RNA helicase (NCU06318) in Neurospora crassa

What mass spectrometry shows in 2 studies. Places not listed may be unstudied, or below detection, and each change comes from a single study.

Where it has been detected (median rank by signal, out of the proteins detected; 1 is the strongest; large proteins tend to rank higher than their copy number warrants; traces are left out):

• conidia — no. 1600 of 3600 (1 study)
• cultured cells — no. 2100 of 3600 (1 study)
• mycelium — no. 2500 of 3600 (1 study)